## PAK2, non-specific serine/threonine protein kinase, Felis catus

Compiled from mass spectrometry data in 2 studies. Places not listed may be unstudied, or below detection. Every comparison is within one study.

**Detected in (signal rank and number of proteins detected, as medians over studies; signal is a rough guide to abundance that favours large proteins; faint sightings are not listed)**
• renal cortex | #510 of 2600 (1 study)
• renal medulla | #550 of 2400 (1 study)
• blood serum | #1000 of 1600 (1 study)